Metabolites identified across pooled tissues of the wax tree Toxicodendron succedaneum

Toxicodendron succedaneum, the Japanese wax tree, belongs to the sumac and cashew family (Anacardiaceae), whose members are known for tannin-rich tissues and for allergenic catechols in their sap. Extracts from several tissues of the plant were combined and analysed by liquid chromatography with tandem mass spectrometry. Compounds were named by matching their fragment spectra to reference libraries.

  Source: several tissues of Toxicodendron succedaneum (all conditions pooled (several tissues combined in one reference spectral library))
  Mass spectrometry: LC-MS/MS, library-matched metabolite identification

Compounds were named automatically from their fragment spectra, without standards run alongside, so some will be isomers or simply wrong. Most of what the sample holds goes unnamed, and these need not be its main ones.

  5'-Methylthioadenosine
  Aspartic acid
  Caffeoylquinic acid
  Choline
  Citric acid
  Dehydroascorbic acid
  Dihydrokaempferol
  Ellagic acid
  Gallic acid
  Glutamic acid
  Jasmonic acid
  Loliolide
  Methyl gallate
  N-Acetylphenylalanine
  N-Acetyltryptophan
  N6-Threonylcarbamoyladenosine
  Pantothenic acid
  Phenylalanine
  Phenylethanolamine
  Phloretin
  Phosphocholine
  Piceatannol
  Pinocembrin
  Quinic acid
  Riboflavin
  Tryptophan

Gallic acid, methyl gallate and ellagic acid stand out because they are building blocks of hydrolysable tannins, which are typical of this plant family. Alongside them are flavonoids and related phenolics such as dihydrokaempferol, pinocembrin and piceatannol, the phenylpropanoid ester caffeoylquinic acid, and the stress hormone jasmonic acid. Because the tissues were pooled, no compound can be assigned to a particular organ.